Title: Shawn (Solute carrier family 25 protein Shawn) in Drosophila melanogaster

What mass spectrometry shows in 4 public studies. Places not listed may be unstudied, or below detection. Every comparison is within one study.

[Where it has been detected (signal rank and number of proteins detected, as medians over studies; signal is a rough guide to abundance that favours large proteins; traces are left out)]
  prepupa | no. 1400 of 6900 (1 study)

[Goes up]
  P. entomophila infection (6 h) vs uninfected — dissected guts of adult male Drosophila melanogaster — 1.6-fold (n=5)
  P. entomophila infection (16 h) vs uninfected — dissected guts of adult male Drosophila melanogaster — 1.5-fold (n=5)
  POLγ exonuclease-deficient mtDNA mutator vs tamas wild-type control — whole third instar Drosophila melanogaster larvae — 2.1-fold (n=4)

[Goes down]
  additional heterozygous Xrp1 M2-73 mutation vs RpS3 heterozygous mutant alone — wing imaginal discs of third-instar larvae of Drosophila melanogaster — 1.8-fold (n=3)